== MGAL_10B036546 – ATP synthase subunit gamma, Mytilus galloprovincialis [A0A8B6GU32] ==

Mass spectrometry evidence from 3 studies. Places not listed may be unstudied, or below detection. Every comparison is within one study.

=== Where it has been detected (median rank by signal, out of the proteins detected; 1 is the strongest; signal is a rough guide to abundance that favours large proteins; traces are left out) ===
oocytes  no. 67 of 2700 (1 study)
gill  no. 360 of 3600 (1 study)
hemocytes  no. 380 of 1100 (1 study)